CHLRE_16g659950v5 (Uncharacterized protein), Chlamydomonas reinhardtii

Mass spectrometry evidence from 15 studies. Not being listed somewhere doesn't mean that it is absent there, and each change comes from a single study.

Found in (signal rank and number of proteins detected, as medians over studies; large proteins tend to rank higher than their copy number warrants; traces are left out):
cultured cells  #280 of 2600 (12 studies, middle half 150 to 370)

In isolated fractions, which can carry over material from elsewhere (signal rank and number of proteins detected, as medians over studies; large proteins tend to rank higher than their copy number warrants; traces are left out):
cultured cells, membranes  #140 of 1800 (1 study)
cultured cells, thylakoids  #200 of 2200 (1 study)

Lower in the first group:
Chlamydomonas reinhardtii CC-4349 cells grown photoautotrophically; very low CO2 (24 h) vs high CO2, in CP12 deletion mutant: 1.8× (n=6)

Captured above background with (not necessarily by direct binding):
anti-HA pull-downs of plastid ribosomes (uL5c-HA) from Chlamydomonas reinhardtii CC-1690 cells vs anti-HA pull-downs from Chlamydomonas reinhardtii CC-1690 cells without HA-tagged protein; uL5c-HA pull-down vs untagged control, both at 25 °C: 11× (n=3)
anti-HA pull-downs of plastid ribosomes (uL5c-HA) from Chlamydomonas reinhardtii CC-1690 cells vs anti-HA pull-downs from Chlamydomonas reinhardtii CC-1690 cells without HA-tagged protein; uL5c-HA pull-down vs untagged control, both after 15 min at 40 °C: 4.4× (n=3)